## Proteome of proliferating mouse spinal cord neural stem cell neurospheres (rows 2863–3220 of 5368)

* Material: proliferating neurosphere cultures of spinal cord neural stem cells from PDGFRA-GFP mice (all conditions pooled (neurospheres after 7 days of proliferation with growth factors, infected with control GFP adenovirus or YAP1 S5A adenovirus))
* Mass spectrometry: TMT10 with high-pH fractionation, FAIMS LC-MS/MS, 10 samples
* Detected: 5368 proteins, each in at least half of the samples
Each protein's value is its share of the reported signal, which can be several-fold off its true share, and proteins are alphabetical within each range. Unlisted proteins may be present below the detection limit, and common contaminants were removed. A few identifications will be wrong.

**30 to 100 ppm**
symbol,accession,name
Aarsd1,Q3THG9,Alanyl-tRNA editing protein Aarsd1
Abat,P61922,"4-aminobutyrate aminotransferase, mitochondrial"
Abcg2,Q7TMS5,Broad substrate specificity ATP-binding cassette transporter ABCG2
Acad11,Q80XL6,Acyl-CoA dehydrogenase family member 11
Ado,Q6PDY2,2-aminoethanethiol dioxygenase
Afap1,Q80YS6,Actin filament-associated protein 1
Agrn,A2ASQ1,Agrin
Ahdc1,Q6PAL7,Transcription factor Gibbin
Ak4,Q9WUR9,"Adenylate kinase 4, mitochondrial"
Ak6,Q8VCP8,Adenylate kinase isoenzyme 6
Alcam,Q61490,CD166 antigen
Alg5,Q9DB25,Dolichyl-phosphate beta-glucosyltransferase
Ano10,Q8BH79,Anoctamin-10
Ap1s1,P61967,AP-1 complex subunit sigma-1A
Apc,Q61315,Adenomatous polyposis coli protein
Apip,Q9WVQ5,Methylthioribulose-1-phosphate dehydratase
Araf,P04627,Serine/threonine-protein kinase A-Raf
Arhgef12,Q8R4H2,Rho guanine nucleotide exchange factor 12
Arpin,Q9D0A3,Arpin
Asap1,Q9QWY8,"Arf-GAP with SH3 domain, ANK repeat and PH domain-containing protein 1"
Astn1,Q61137,Astrotactin-1
Atad2b,E9Q166,"ATPase family, AAA domain containing 2B"
Atat1,Q8K341,Alpha-tubulin N-acetyltransferase 1
Atg4b,Q8BGE6,Cysteine protease ATG4B
Atl2,Q6PA06,Atlastin-2
Atp2c1,Q80XR2,Calcium-transporting ATPase type 2C member 1
Atp6v0a2,P15920,V-type proton ATPase 116 kDa subunit a 2
Brd3,Q8K2F0,Bromodomain-containing protein 3
Cadps,Q80TJ1,Calcium-dependent secretion activator 1
Carm1,Q9WVG6,Histone-arginine methyltransferase CARM1
Cav1,P49817,Caveolin-1
Cbfb,Q08024,Core-binding factor subunit beta
Ccdc22,Q9JIG7,Coiled-coil domain-containing protein 22
Ccdc86,Q9JJ89,Coiled-coil domain-containing protein 86
Ccnh,Q61458,Cyclin-H
Ccnk,O88874,Cyclin-K
Ccz1,Q8C1Y8,Vacuolar fusion protein CCZ1 homolog
Cd2bp2,Q9CWK3,CD2 antigen cytoplasmic tail-binding protein 2
Cd36,Q08857,Platelet glycoprotein 4
Cd47,Q61735,Leukocyte surface antigen CD47
Cdc34,Q8CFI2,Ubiquitin-conjugating enzyme E2 R1
Cdk5rap3,Q99LM2,CDK5 regulatory subunit-associated protein 3
Cdk7,Q03147,Cyclin-dependent kinase 7
Cdk9,Q99J95,Cyclin-dependent kinase 9
Cenpe,Q6RT24,Centromere-associated protein E
Cenpf,E9Q3P4,Centromere protein F
Cetn3,O35648,Centrin-3
Chid1,Q922Q9,Chitinase domain-containing protein 1
Chst7,Q9EP78,Carbohydrate sulfotransferase 7
Chtop,Q9CY57,Chromatin target of PRMT1 protein
Cirbp,P60824,Cold-inducible RNA-binding protein
Cog1,Q9Z160,Conserved oligomeric Golgi complex subunit 1
Cog2,Q921L5,Conserved oligomeric Golgi complex subunit 2
Cog4,Q8R1U1,Conserved oligomeric Golgi complex subunit 4
Commd2,Q8BXC6,COMM domain-containing protein 2
Cops7a,Q9CZ04,COP9 signalosome complex subunit 7a
Cops8,Q8VBV7,COP9 signalosome complex subunit 8
Cox15,Q8BJ03,Heme A synthase COX15
Cpne8,Q9DC53,Copine-8
Crlf1,Q9JM58,Cytokine receptor-like factor 1
Csf1,P07141,Macrophage colony-stimulating factor 1
Ctdp1,Q7TSG2,RNA polymerase II subunit A C-terminal domain phosphatase
Ctsl,P06797,Procathepsin L
Ctsz,Q9WUU7,Cathepsin Z
Ddi2,A2ADY9,Protein DDI1 homolog 2
Ddx52,Q8K301,Probable ATP-dependent RNA helicase DDX52
Ddx56,Q9D0R4,Probable ATP-dependent RNA helicase DDX56
Dennd6a,Q8BH65,Protein DENND6A
Dhx38,Q80X98,Pre-mRNA-splicing factor ATP-dependent RNA helicase PRP16
Dmxl1,Q6PNC0,DmX-like protein 1
Dnajc19,Q9CQV7,Mitochondrial import inner membrane translocase subunit TIM14
Dpf3,P58269,Zinc finger protein DPF3
Dync2li1,Q8K0T2,Cytoplasmic dynein 2 light intermediate chain 1
Dzip3,Q7TPV2,E3 ubiquitin-protein ligase DZIP3
Ehmt2,Q9Z148,Histone-lysine N-methyltransferase EHMT2
Eif2d,Q61211,Eukaryotic translation initiation factor 2D
Elavl2/Elavl4/Elavl3,Q60899,ELAV-like protein 2
Emc4,Q9CZX9,ER membrane protein complex subunit 4
Entpd4,Q9DBT4,Ectonucleoside triphosphate diphosphohydrolase 4
Epm2aip1,Q8VEH5,EPM2A-interacting protein 1
Ergic2,Q9CR89,Endoplasmic reticulum-Golgi intermediate compartment protein 2
Ergic3,Q9CQE7,Endoplasmic reticulum-Golgi intermediate compartment protein 3
Esyt2,Q3TZZ7,Extended synaptotagmin-2
Exoc3,Q6KAR6,Exocyst complex component 3
Exoc5,Q3TPX4,Exocyst complex component 5
Fam162a,Q9D6U8,Protein FAM162A
Fbxo6,Q9QZN4,F-box only protein 6
Fgd3,O88842,"FYVE, RhoGEF and PH domain-containing protein 3"
Fhod1,Q6P9Q4,FH1/FH2 domain-containing protein 1
Fip1l1,Q9D824,Pre-mRNA 3'-end-processing factor FIP1
Fkbp2,P45878,Peptidyl-prolyl cis-trans isomerase FKBP2
Fn3krp,Q8K274,Ketosamine-3-kinase
Fntb,Q8K2I1,Protein farnesyltransferase subunit beta
FPPCON_ENSBTAP00000018574,FPPCON_ENSBTAP00000018574,
Frmd8,Q3UFK8,FERM domain-containing protein 8
Fut11,Q8BHC9,GDP-fucose protein O-fucosyltransferase 4
Gab1,Q9QYY0,GRB2-associated-binding protein 1
Galk1,Q9R0N0,Galactokinase
Galnt16,Q9JJ61,Polypeptide N-acetylgalactosaminyltransferase 16
Galnt4,O08832,Polypeptide N-acetylgalactosaminyltransferase 4
Get4,Q9D1H7,Golgi to ER traffic protein 4 homolog
Ggct,Q9D7X8,Gamma-glutamylcyclotransferase
Ghitm,Q91VC9,Growth hormone-inducible transmembrane protein
Git1,Q68FF6,ARF GTPase-activating protein GIT1
Glrx,Q9QUH0,Glutaredoxin-1
Glrx5,Q80Y14,"Glutaredoxin-related protein 5, mitochondrial"
Gmppb,Q8BTZ7,Mannose-1-phosphate guanylyltransferase catalytic subunit beta
Gng12,Q9DAS9,Guanine nucleotide-binding protein G(I)/G(S)/G(O) subunit gamma-12
Gnl3l,Q6PGG6,Guanine nucleotide-binding protein-like 3-like protein
Golga3,P55937,Golgin subfamily A member 3
Golim4,Q8BXA1,Golgi integral membrane protein 4
Gps2,Q921N8,G protein pathway suppressor 2
Gpx8,Q9D7B7,Probable glutathione peroxidase 8
Gstt1,Q64471,Glutathione S-transferase theta-1
Guk1,Q64520,Guanylate kinase
Haus3,Q8QZX2,HAUS augmin-like complex subunit 3
Hccs,P53702,Holocytochrome c-type synthase
Hexb,P20060,Beta-hexosaminidase subunit beta
Hmga2,P52927,High mobility group protein HMGI-C
Hpcal1,P62748,Hippocalcin-like protein 1
Htt,P42859,Huntingtin
Hypk,Q9CR41,Huntingtin-interacting protein K
Iah1,Q9DB29,Isoamyl acetate-hydrolyzing esterase 1 homolog
IntS13,Q8QZV7,Integrator complex subunit 13
Ints15,Q8BGA7,Integrator complex subunit 15
Ipo8,Q7TMY7,Importin-8
Iqgap3,F8VQ29,IQ motif containing GTPase activating protein 3
Iscu,Q9D7P6,Iron-sulfur cluster assembly enzyme ISCU
Jagn1,Q5XKN4,Protein jagunal homolog 1
Jmy,Q9QXM1,Junction-mediating and -regulatory protein
Katnb1,Q8BG40,Katanin p80 WD40 repeat-containing subunit B1
Keap1,Q9Z2X8,Kelch-like ECH-associated protein 1
Khdc4,Q3TCX3,KH homology domain-containing protein 4
Kidins220,E9Q9B7,Kinase D-interacting substrate of 220 kDa
Kif1b,Q60575,Kinesin-like protein KIF1B
Kifap3,P70188,Kinesin-associated protein 3
Klc2,O88448,Kinesin light chain 2
Klc4,Q9DBS5,Kinesin light chain 4
Klhdc2,Q4G5Y1,Kelch domain-containing protein 2
Kpna3,O35344,Importin subunit alpha-4
Lcmt2,Q8BYR1,tRNA wybutosine-synthesizing protein 4
Ldah,Q8BVA5,Lipid droplet-associated hydrolase
Lgalsl,Q8VED9,Galectin-related protein
Limd1,Q9QXD8,LIM domain-containing protein 1
Limd2,Q8BGB5,LIM domain-containing protein 2
Lin7c,O88952,Protein lin-7 homolog C
Lman2l,P59481,VIP36-like protein
Lpcat1,Q3TFD2,Lysophosphatidylcholine acyltransferase 1
Lypla2,Q9WTL7,Acyl-protein thioesterase 2
Mak16,Q8BGS0,Protein MAK16 homolog
Map2k3,O09110,Dual specificity mitogen-activated protein kinase kinase 3
Map4k3,Q99JP0,Mitogen-activated protein kinase kinase kinase kinase 3
Mapre3,Q6PER3,Microtubule-associated protein RP/EB family member 3
Mark2,Q05512,Serine/threonine-protein kinase MARK2
Mcat,Q8R3F5,"Malonyl-CoA-acyl carrier protein transacylase, mitochondrial"
Med12,A2AGH6,Mediator of RNA polymerase II transcription subunit 12
Med27,Q9DB40,Mediator of RNA polymerase II transcription subunit 27
Mettl13,Q91YR5,eEF1A lysine and N-terminal methyltransferase
Mfn2,Q80U63,Mitofusin-2
Mical1,Q8VDP3,[F-actin]-monooxygenase MICAL1
Mob1a/Mob1b,Q921Y0,MOB kinase activator 1A
Mpp1,P70290,55 kDa erythrocyte membrane protein
Mrpl19,Q9D338,Large ribosomal subunit protein bL19m
Mrpl23,O35972,Large ribosomal subunit protein uL23m
Mrpl43,Q99N89,Large ribosomal subunit protein mL43
Mrpl47,Q8K2Y7,Large ribosomal subunit protein uL29m
Mrps11,Q9DCA2,Small ribosomal subunit protein uS11m
Mrps7,Q80X85,Small ribosomal subunit protein uS7m
Mrps9,Q9D7N3,Small ribosomal subunit protein uS9m
Mrrf,Q9D6S7,"Ribosome-recycling factor, mitochondrial"
mt-Nd2,P03893,NADH-ubiquinone oxidoreductase chain 2
Mtfr1l,Q9CWE0,Mitochondrial fission regulator 1-like
Mtnd4,P03911,NADH-ubiquinone oxidoreductase chain 4
Mtpn,P62774,Myotrophin
Myadm,O35682,Myeloid-associated differentiation marker
Nacc2,Q9DCM7,Nucleus accumbens-associated protein 2
Nav1,Q8CH77,Neuron navigator 1
Ncaph2,Q8BSP2,Condensin-2 complex subunit H2
Ncbp3,Q8BZR9,Nuclear cap-binding protein subunit 3
Ncor1,Q60974,Nuclear receptor corepressor 1
Ndufa11,Q9D8B4,NADH dehydrogenase [ubiquinone] 1 alpha subcomplex subunit 11
Nectin2,P32507,Nectin-2
Nedd1,P33215,Protein NEDD1
Nedd4l,Q8CFI0,E3 ubiquitin-protein ligase NEDD4-like
Nelfa,Q8BG30,Negative elongation factor A
Nelfb,Q8C4Y3,Negative elongation factor B
Nelfe,P19426,Negative elongation factor E
Ngly1,Q9JI78,Peptide-N(4)-(N-acetyl-beta-glucosaminyl)asparagine amidase
Nipsnap1,O55125,Protein NipSnap homolog 1
Nop53,Q8BK35,Ribosome biogenesis protein NOP53
Nt5dc3,Q3UHB1,5'-nucleotidase domain-containing protein 3
Nub1,P54729,NEDD8 ultimate buster 1
Nudcd2,Q9CQ48,NudC domain-containing protein 2
Nudt11/Nudt10,P0C028,Diphosphoinositol polyphosphate phosphohydrolase 3-beta
Nup35,Q8R4R6,Nucleoporin NUP35
Nup62,Q63850,Nuclear pore glycoprotein p62
Olig2,Q9EQW6,Oligodendrocyte transcription factor 2
Osbpl11,Q8CI95,Oxysterol-binding protein-related protein 11
Osbpl1a,Q91XL9,Oxysterol-binding protein-related protein 1
Osbpl6,Q8BXR9,Oxysterol-binding protein-related protein 6
Ovca2,Q9D7E3,Esterase OVCA2
Oxnad1,Q8VE38,Oxidoreductase NAD-binding domain-containing protein 1
Pald1,P70261,Paladin
Pcbd2/Pcbd1,Q9CZL5,Pterin-4-alpha-carbinolamine dehydratase 2
Pdcd10,Q8VE70,Programmed cell death protein 10
Pdcd6,P12815,Programmed cell death protein 6
Pdcl,Q9DBX2,Phosducin-like protein
Phactr4,Q501J7,Phosphatase and actin regulator 4
Phc2,Q9QWH1,Polyhomeotic-like protein 2
Phf23,Q8BSN5,PHD finger protein 23
Phyhipl,Q8BGT8,Phytanoyl-CoA hydroxylase-interacting protein-like
Pip4p2,Q9CZX7,"Type 2 phosphatidylinositol 4,5-bisphosphate 4-phosphatase"
Plxna2/Plxna4,P70207,Plexin-A2
Pofut1,Q91ZW2,GDP-fucose protein O-fucosyltransferase 1
Ppfia1,B2RXQ2,Ppfia1 protein
Ppox,P51175,Protoporphyrinogen oxidase
Ppp2r1b,Q7TNP2,Serine/threonine-protein phosphatase 2A 65 kDa regulatory subunit A beta isoform
Ppp2r5b,Q6PD28,Serine/threonine-protein phosphatase 2A 56 kDa regulatory subunit beta isoform
Ppp4c,P97470,Serine/threonine-protein phosphatase 4 catalytic subunit
Ppp6r1,Q7TSI3,Serine/threonine-protein phosphatase 6 regulatory subunit 1
Prcc,Q9EQC8,Papillary Renal Cell carcinoma (Translocation-associated)
Prkdc,P97313,DNA-dependent protein kinase catalytic subunit
Prpf38a,Q4FK66,Pre-mRNA-splicing factor 38A
Ptdss1,Q99LH2,Phosphatidylserine synthase 1
Ptpn21,Q62136,Tyrosine-protein phosphatase non-receptor type 21
Ptpra,P18052,Receptor-type tyrosine-protein phosphatase alpha
Pus1,Q9WU56,Pseudouridylate synthase 1 homolog
Pus10,Q9D3U0,tRNA pseudouridine synthase Pus10
Pym1,Q8CHP5,Partner of Y14 and mago
Q8C3W1,Q8C3W1,Uncharacterized protein C1orf198 homolog
Q91V76,Q91V76,Ester hydrolase C11orf54 homolog
Rab35,Q6PHN9,Ras-related protein Rab-35
Rabggta,Q9JHK4,Geranylgeranyl transferase type-2 subunit alpha
Rad50,P70388,DNA repair protein RAD50
Ranbp9,P69566,Ran-binding protein 9
Rap1gap,A2ALS5,Rap1 GTPase-activating protein 1
Rap2c,Q8BU31,Ras-related protein Rap-2c
Rapgef2,Q8CHG7,Rap guanine nucleotide exchange factor 2
Rasal2,E9PW37,RAS protein activator like 2
Rb1cc1,Q9ESK9,RB1-inducible coiled-coil protein 1
Rbbp5,Q8BX09,Retinoblastoma-binding protein 5
Rbm4/Rbm4b,Q8C7Q4,RNA-binding protein 4
Rbm5,Q91YE7,RNA-binding protein 5
Rbms2,Q8VC70,"RNA-binding motif, single-stranded-interacting protein 2"
Rbpj,P31266,Recombining binding protein suppressor of hairless
Reep5,Q60870,Receptor expression-enhancing protein 5
Reps1,O54916,RalBP1-associated Eps domain-containing protein 1
Rhob,P62746,Rho-related GTP-binding protein RhoB
Rilpl1,Q9JJC6,RILP-like protein 1
Rnaseh2a,Q9CWY8,Ribonuclease H2 subunit A
Rnf121,Q8R1Z9,E3 ubiquitin ligase Rnf121
Rnf2,Q9CQJ4,E3 ubiquitin-protein ligase RING2
Rplp1,P47955,Large ribosomal subunit protein P1
Rptor,Q8K4Q0,Regulatory-associated protein of mTOR
Rraga/Rragb,Q80X95,Ras-related GTP-binding protein A
Rtf1,A2AQ19,RNA polymerase-associated protein RTF1 homolog
Runx1,Q03347,Runt-related transcription factor 1
Rwdd1,Q9CQK7,RWD domain-containing protein 1
Saal1,Q9D2C2,Protein SAAL1
Sacs,Q9JLC8,Sacsin
Samd4a,Q8CBY1,Protein Smaug homolog 1
Sap30,O88574,Histone deacetylase complex subunit SAP30
Scfd2,Q8BTY8,Sec1 family domain-containing protein 2
Serpinb6,Q60854,Serpin B6
Setd2,E9Q5F9,Histone-lysine N-methyltransferase SETD2
Sgk3,Q9ERE3,Serine/threonine-protein kinase Sgk3
Sgo2a,Q7TSY8,Shugoshin 2A
Sh3bp4,Q921I6,SH3 domain-binding protein 4
Shoc2,O88520,Leucine-rich repeat protein SHOC-2
Sin3a,Q60520,Paired amphipathic helix protein Sin3a
Sirt2,Q8VDQ8,NAD-dependent protein deacetylase sirtuin-2
Slain1,Q68FF7,SLAIN motif-containing protein 1
Slc44a2,Q8BY89,Choline transporter-like protein 2
Slc4a1ap,E9PX68,"Solute carrier family 4 (anion exchanger), member 1, adaptor protein"
Slc4a7,Q8BTY2,Sodium bicarbonate cotransporter 3
Smpd1,Q04519,Sphingomyelin phosphodiesterase
Spast,Q9QYY8,Spastin
Spry1,Q9QXV9,Protein sprouty homolog 1
Sri,Q6P069,Sorcin
Srp9,P49962,Signal recognition particle 9 kDa protein
Stard13,Q923Q2,StAR-related lipid transfer protein 13
Stard4,Q99JV5,StAR-related lipid transfer protein 4
Stau1,Q9Z108,Double-stranded RNA-binding protein Staufen homolog 1
Stim2,P83093,Stromal interaction molecule 2
Strbp,Q91WM1,Spermatid perinuclear RNA-binding protein
Stx4,P70452,Syntaxin-4
Stx5,Q8K1E0,Syntaxin-5
Stx8,O88983,Syntaxin-8
Sugp1,Q8CH02,SURP and G-patch domain-containing protein 1
Sumo1,P63166,Small ubiquitin-related modifier 1
Syne2,Q6ZWQ0,Nesprin-2
Taf10,Q8K0H5,Transcription initiation factor TFIID subunit 10
Tapt1,Q4VBD2,Transmembrane anterior posterior transformation protein 1
Tarbp2,P97473,RISC-loading complex subunit TARBP2
Tbl2,Q9R099,Transducin beta-like protein 2
Tbl3,Q8C4J7,Transducin beta-like protein 3
Thada,A8C756,tRNA (32-2'-O)-methyltransferase regulator THADA
Timm17b,Q9Z0V7,Mitochondrial import inner membrane translocase subunit Tim17-B
Timm21,Q8CCM6,Mitochondrial import inner membrane translocase subunit Tim21
Timm29,Q8BGX2,Mitochondrial import inner membrane translocase subunit Tim29
Timm8b,P62077,Mitochondrial import inner membrane translocase subunit Tim8 B
Tle4/Tle1/Tle2,Q62441,Transducin-like enhancer protein 4
Tmed9,Q99KF1,Transmembrane emp24 domain-containing protein 9
Tmem214,Q8BM55,Transmembrane protein 214
Tmem263,Q9DAM7,Transmembrane protein 263
Tmem9,Q9CR23,Proton-transporting V-type ATPase complex assembly regulator TMEM9
Tmsb10,Q6ZWY8,Thymosin beta-10
Tnrc6b,Q8BKI2,Trinucleotide repeat-containing gene 6B protein
Tor1aip2,Q8BYU6,Torsin-1A-interacting protein 2
Tpmt,O55060,Thiopurine S-methyltransferase
Tra2a,Q6PFR5,Transformer-2 protein homolog alpha
Trappc5,Q9CQA1,Trafficking protein particle complex subunit 5
Trip11,E9Q512,Thyroid hormone receptor interactor 11
Trmt6,Q8CE96,tRNA (adenine(58)-N(1))-methyltransferase non-catalytic subunit TRM6
Trub1,Q8C0D0,Pseudouridylate synthase TRUB1
Tssc4,Q9JHE7,U5 small nuclear ribonucleoprotein TSSC4
Ttc27,Q8CD92,Tetratricopeptide repeat protein 27
Tubb4a,Q9D6F9,Tubulin beta-4A chain
Txndc9,Q9CQ79,Thioredoxin domain-containing protein 9
Ube2c,Q9D1C1,Ubiquitin-conjugating enzyme E2 C
Ube2g2,P60605,Ubiquitin-conjugating enzyme E2 G2
Ube2h,P62257,Ubiquitin-conjugating enzyme E2 H
Ube2q1,Q7TSS2,Ubiquitin-conjugating enzyme E2 Q1
Ubp1,Q811S7,Upstream-binding protein 1
Ubr2,Q6WKZ8,E3 ubiquitin-protein ligase UBR2
Ubxn7,Q6P5G6,UBX domain-containing protein 7
Ufc1,Q9CR09,Ubiquitin-fold modifier-conjugating enzyme 1
Ufsp2,Q99K23,Ufm1-specific protease 2
Unc45a,Q99KD5,Protein unc-45 homolog A
Upp1,P52624,Uridine phosphorylase 1
Usp36,B1AQJ2,Ubiquitin carboxyl-terminal hydrolase 36
Usp8,Q80U87,Ubiquitin carboxyl-terminal hydrolase 8
Utp14a,Q640M1,U3 small nucleolar RNA-associated protein 14 homolog A
Utp18,Q5SSI6,U3 small nucleolar RNA-associated protein 18 homolog
Vangl2,Q91ZD4,Vang-like protein 2
Vezf1,Q5SXC4,Vascular endothelial zinc finger 1
Vmn2r112,L7N221,"Vomeronasal 2, receptor 112"
Vps13c,Q8BX70,Intermembrane lipid transfer protein VPS13C
Vps33a,Q9D2N9,Vacuolar protein sorting-associated protein 33A
Vps36,Q91XD6,Vacuolar protein-sorting-associated protein 36
Vps45,P97390,Vacuolar protein sorting-associated protein 45
Vps50,Q8CI71,Syndetin
Vwa8,Q8CC88,von Willebrand factor A domain-containing protein 8
Wasf1,Q8R5H6,Actin-binding protein WASF1
Washc2,Q6PGL7,WASH complex subunit 2
Wasl,Q91YD9,Actin nucleation-promoting factor WASL
Wdr37,Q8CBE3,WD repeat-containing protein 37
Wdr48,Q8BH57,WD repeat-containing protein 48
Wdr74,Q8VCG3,WD repeat-containing protein 74
Wtap,Q9ER69,Pre-mRNA-splicing regulator WTAP
Yif1b,Q9CX30,Protein YIF1B
Yrdc,Q3U5F4,Threonylcarbamoyl-AMP synthase
Zc3h14,Q8BJ05,Zinc finger CCCH domain-containing protein 14
Zc3h7b,F8VPP8,Zinc finger CCCH type containing 7B
Zfand6,Q9DCH6,AN1-type zinc finger protein 6
Zfp62,Q8C827,Zinc finger protein 62
Znf148,Q61624,Zinc finger protein 148
Znrd2,P56873,Protein ZNRD2